== NAA15, Uncharacterized protein in Gallus gallus ==

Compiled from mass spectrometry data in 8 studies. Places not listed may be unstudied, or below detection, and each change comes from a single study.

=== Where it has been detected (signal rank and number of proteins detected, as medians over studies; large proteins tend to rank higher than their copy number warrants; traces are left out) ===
- DT40 cells; no. 330 of 5100 (2 studies, 300 to 360)
- midbrain; no. 760 of 5800 (1 study)
- bursa of Fabricius (Gallus gallus with Reticuloendotheliosis virus); no. 820 of 5600 (1 study)
- embryonic fibroblasts; no. 550 of 2300 (1 study)
- chondrogenic micromass culture; no. 920 of 5900 (1 study)
- brain; no. 1200 of 6300 (1 study)
- liver; no. 1100 of 5300 (1 study)

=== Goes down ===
- day 6 vs day 1 of chondrogenic culture — chondrogenic micromass cultures from chicken embryonic limb bud chondroprogenitor cells — 1.6x (n=3)